ATG9A knockout versus control guide in human OVCAR-8 ovarian cancer cells: whole-cell proteome

ATG9A is the only transmembrane core autophagy protein; its lipid-scrambling vesicles supply membrane for autophagosome formation and also take part in other membrane-trafficking events. Here OVCAR-8 ovarian carcinoma cells were edited with Cas9 and a guide against ATG9A, and compared with cells carrying a guide against the yeast gene GAL4 as a non-targeting control. The study links ATG9A loss to greater sensitivity of cancer cells to killing by macrophages, and reports that this protective role, through plasma membrane repair, is independent of autophagy.

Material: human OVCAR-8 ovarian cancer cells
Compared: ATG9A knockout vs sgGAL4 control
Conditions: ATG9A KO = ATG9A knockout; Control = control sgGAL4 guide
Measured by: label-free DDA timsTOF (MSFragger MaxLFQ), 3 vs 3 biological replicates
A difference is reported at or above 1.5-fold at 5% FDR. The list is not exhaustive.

Of 5857 proteins tested, 65 were higher and 20 lower in “ATG9A KO” than in “Control”.

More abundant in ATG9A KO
TAX1BP1, Tax1-binding protein 1 [Q86VP1]: 8.9x, 3/3 agree
TNIP1, TNFAIP3-interacting protein 1 [Q15025]: 7.5x, 3/3 agree
NCOA4, Nuclear receptor coactivator 4 [Q13772]: 7.3x, 3/3 agree
IFIT2, Interferon-induced protein with tetratricopeptide repeats 2 [P09913]: 4.7x, 3/3 agree
SQSTM1, Sequestosome-1 [Q13501]: 4.7x, 3/3 agree
IFIT3, Interferon-induced protein with tetratricopeptide repeats 3 [O14879]: 4.6x, 3/3 agree
DDX60, Probable ATP-dependent RNA helicase DDX60 [Q8IY21]: 4.4x, 3/3 agree
IFIT1, Antiviral innate immune response effector IFIT1 [P09914]: 4.1x, 3/3 agree
NBR1, Next to BRCA1 gene 1 protein [Q14596]: 4.1x, 3/3 agree
SERPINB2, Plasminogen activator inhibitor 2 [P05120]: 4x, 3/3 agree
OASL, 2'-5'-oligoadenylate synthase-like protein [Q15646]: 3.2x, 3/3 agree
CALCOCO2, Calcium-binding and coiled-coil domain-containing protein 2 [Q13137]: 3x, 3/3 agree
ISG15, Ubiquitin-like protein ISG15 [P05161]: 2.7x, 3/3 agree
CFB, Complement factor B [P00751]: 2.7x, 3/3 agree
GABARAPL2, Gamma-aminobutyric acid receptor-associated protein-like 2 [P60520]: 2.6x, 3/3 agree
FTL, Ferritin light chain [P02792]: 2.5x, 3/3 agree
ISG20, Interferon-stimulated gene 20 kDa protein [Q96AZ6]: 2.5x, 3/3 agree
RIGI, Antiviral innate immune response receptor RIG-I [O95786]: 2.4x, 3/3 agree
ZC3HAV1, Zinc finger CCCH-type antiviral protein 1 [Q7Z2W4]: 2.3x, 3/3 agree
SOD2, Superoxide dismutase [Mn], mitochondrial [P04179]: 2.3x, 3/3 agree
ATXN7L3, Ataxin-7-like protein 3 [Q14CW9]: 2.3x, 2/2 agree
FTH1, Ferritin heavy chain [P02794]: 2.3x, 3/3 agree
NOCT, Nocturnin [Q9UK39]: 2.2x, 3/3 agree
RINT1, RAD50-interacting protein 1 [Q6NUQ1]: 2.1x, 2/2 agree
TFRC, Transferrin receptor protein 1 [P02786]: 2.1x, 3/3 agree
B4GALT5, Beta-1,4-galactosyltransferase 5 [O43286]: 2.1x, 3/3 agree
KEAP1, Kelch-like ECH-associated protein 1 [Q14145]: 2x, 3/3 agree
NAMPT, Nicotinamide phosphoribosyltransferase [P43490]: 2x, 3/3 agree
SAMD9, Sterile alpha motif domain-containing protein 9 [Q5K651]: 2x, 3/3 agree
CEP131, Centrosomal protein of 131 kDa [Q9UPN4]: 2x, 3/3 agree
MYH11, Myosin-11 [P35749]: 2x, 3/3 agree
HMGA2, High mobility group protein HMGI-C [P52926]: 2x, 3/3 agree
TNFAIP3, Tumor necrosis factor alpha-induced protein 3 [P21580]: 2x, 3/3 agree
MT2A, Metallothionein-2 [P02795]: 1.9x, 3/3 agree
FGF1, Fibroblast growth factor 1 [P05230]: 1.9x, 2/2 agree
MAP1LC3B2, Microtubule-associated protein 1 light chain 3 beta 2 [A6NCE7]: 1.8x, 3/3 agree
TEPSIN, AP-4 complex accessory subunit Tepsin [Q96N21]: 1.8x, 3/3 agree
SPANXB1, Sperm protein associated with the nucleus on the X chromosome B1 [Q9NS25]: 1.8x, 3/3 agree
SH3PXD2A, SH3 and PX domain-containing protein 2A [Q5TCZ1]: 1.8x, 2/2 agree
CALCOCO1, Calcium-binding and coiled-coil domain-containing protein 1 [Q9P1Z2]: 1.8x, 3/3 agree
S100A9, Protein S100-A9 [P06702]: 1.7x, 3/3 agree
CHCHD2, Coiled-coil-helix-coiled-coil-helix domain-containing protein 2 [Q9Y6H1]: 1.7x, 3/3 agree
ZEB1, Zinc finger E-box-binding homeobox 1 [P37275]: 1.7x, 2/2 agree
TRIML2, Probable E3 ubiquitin-protein ligase TRIML2 [Q8N7C3]: 1.7x, 3/3 agree
HERC5, E3 ISG15--protein ligase HERC5 [Q9UII4]: 1.7x, 3/3 agree
MAFF, Transcription factor MafF [Q9ULX9]: 1.6x, 3/3 agree
TPRG1L, Tumor protein p63-regulated gene 1-like protein [Q5T0D9]: 1.6x, 3/3 agree
TXNL1, Thioredoxin-like protein 1 [O43396]: 1.6x, 3/3 agree
HDDC3, Guanosine-3',5'-bis(diphosphate) 3'-pyrophosphohydrolase MESH1 [Q8N4P3]: 1.6x, 2/2 agree
GBP1, Guanylate-binding protein 1 [P32455]: 1.6x, 3/3 agree
RAD17, Cell cycle checkpoint protein RAD17 [O75943]: 1.6x, 2/2 agree
S100A8, Protein S100-A8 [P05109]: 1.6x, 3/3 agree
PLAUR, Urokinase plasminogen activator surface receptor [Q03405]: 1.6x, 3/3 agree
YIPF3, Protein YIPF3 [Q9GZM5]: 1.6x, 3/3 agree
IMPACT, Protein IMPACT [Q9P2X3]: 1.6x, 2/2 agree
LGALS8, Galectin-8 [O00214]: 1.6x, 3/3 agree
GAB2, GRB2-associated-binding protein 2 [Q9UQC2]: 1.5x, 3/3 agree
POMGNT1, Protein O-linked-mannose beta-1,2-N-acetylglucosaminyltransferase 1 [Q8WZA1]: 1.5x, 3/3 agree
TBC1D31, TBC1 domain family member 31 [Q96DN5]: 1.5x, 3/3 agree
UMAD1, UBAP1-MVB12-associated (UMA)-domain containing protein 1 [C9J7I0]: 1.5x, 3/3 agree
S100A4, Protein S100-A4 [P26447]: 1.5x, 3/3 agree
SHROOM1, Protein Shroom1 [Q2M3G4]: 1.5x, 3/3 agree
VHL, von Hippel-Lindau disease tumor suppressor [P40337]: 1.5x, 3/3 agree
LRATD2, Protein LRATD2 [Q96KN1]: 1.5x, 3/3 agree
CMC1, COX assembly mitochondrial protein homolog [Q7Z7K0]: 1.5x, 3/3 agree

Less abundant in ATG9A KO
PDE1C, Dual specificity calcium/calmodulin-dependent 3',5'-cyclic nucleotide phosphodiesterase 1C [Q14123]: 2.4x, 2/2 agree
RPS25, Small ribosomal subunit protein eS25 [P62851]: 2.4x, 3/3 agree
SYNE1, Nesprin-1 [Q8NF91]: 2.2x, 3/3 agree
MYSM1, Deubiquitinase MYSM1 [Q5VVJ2]: 2.1x, 2/2 agree
PTPRS, Receptor-type tyrosine-protein phosphatase S [Q13332]: 2x, 2/2 agree
RPL38, Large ribosomal subunit protein eL38 [P63173]: 2x, 3/3 agree
TRPC4, Short transient receptor potential channel 4 [Q9UBN4]: 1.9x, 2/2 agree
TMEM11, Transmembrane protein 11, mitochondrial [P17152]: 1.9x, 3/3 agree
CYLD, Ubiquitin carboxyl-terminal hydrolase CYLD [Q9NQC7]: 1.9x, 3/3 agree
ANTXR1, Anthrax toxin receptor 1 [Q9H6X2]: 1.9x, 2/2 agree
ATP5MJ, ATP synthase F(0) complex subunit j, mitochondrial [P56378]: 1.8x, 2/2 agree
ATP5PO, ATP synthase peripheral stalk subunit OSCP, mitochondrial [P48047]: 1.8x, 3/3 agree
C19orf53, Leydig cell tumor 10 kDa protein homolog [Q9UNZ5]: 1.7x, 3/3 agree
VMA21, Vacuolar ATPase assembly integral membrane protein VMA21 [Q3ZAQ7]: 1.7x, 3/3 agree
CIRBP, Cold-inducible RNA-binding protein [Q14011]: 1.7x, 3/3 agree
NDUFB11, NADH dehydrogenase [ubiquinone] 1 beta subcomplex subunit 11, mitochondrial [Q9NX14]: 1.6x, 3/3 agree
NT5DC2, 5'-nucleotidase domain-containing protein 2 [Q9H857]: 1.5x, 3/3 agree
C4A, Complement C4-A [P0C0L4]: 1.5x, 3/3 agree
LSM6, U6 snRNA-associated Sm-like protein LSm6 [P62312]: 1.5x, 3/3 agree

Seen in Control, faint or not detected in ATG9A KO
ATG9A, Autophagy-related protein 9A [Q7Z3C6]: 3/3 replicates

Selective autophagy receptors and cargo adaptors (TAX1BP1, NCOA4, SQSTM1, NBR1, CALCOCO2) and the ATG8-family proteins GABARAPL2 and LC3B accumulate, as expected when autophagosome formation is blocked; the ferritin rise fits reduced NCOA4-dependent ferritinophagy. Interferon-stimulated proteins such as IFIT1, IFIT2, IFIT3, ISG15, OASL and RIG-I are also raised, pointing to an innate immune response in the edited cells. The knockout cells are a guide-edited population, so guide-specific off-target effects cannot be excluded.